TTF2 (Helicase ATP-binding domain-containing protein), Gallus gallus

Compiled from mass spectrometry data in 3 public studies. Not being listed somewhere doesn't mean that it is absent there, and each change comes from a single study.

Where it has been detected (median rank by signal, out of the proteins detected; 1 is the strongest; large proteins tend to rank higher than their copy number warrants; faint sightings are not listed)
- DT40 cells: rank 2400 of 4100 (1 study)
- midbrain: rank 3500 of 5800 (1 study)
- bursa of Fabricius (Gallus gallus with Reticuloendotheliosis virus): rank 3900 of 5600 (1 study)